CRH, Corticoliberin in Homo sapiens

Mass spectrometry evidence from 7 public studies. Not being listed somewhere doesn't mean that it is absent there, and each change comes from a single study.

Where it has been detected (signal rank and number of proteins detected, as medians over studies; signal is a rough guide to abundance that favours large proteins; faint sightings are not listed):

- stem cell-derived islets — rank 1200 of 4700 (1 study)
- pancreatic islets — rank 1600 of 5200 (2 studies, 1400 to 1700)
- prefrontal cortex — rank 4800 of 8500 (1 study)

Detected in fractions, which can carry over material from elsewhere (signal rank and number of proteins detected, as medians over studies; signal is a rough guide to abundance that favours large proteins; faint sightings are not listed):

- NBL-S cells, plasma membrane — rank 270 of 4800 (1 study)
- NB-19 cells, culture medium — rank 120 of 750 (1 study)
- neuroblastoma xenograft, plasma membrane — rank 1000 of 4400 (1 study)

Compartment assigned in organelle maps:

- nucleus (UniProt gives secreted) — NCI-H1568 cells, NCI-H1975 cells, NCI-H2009 cells, NCI-H727 cells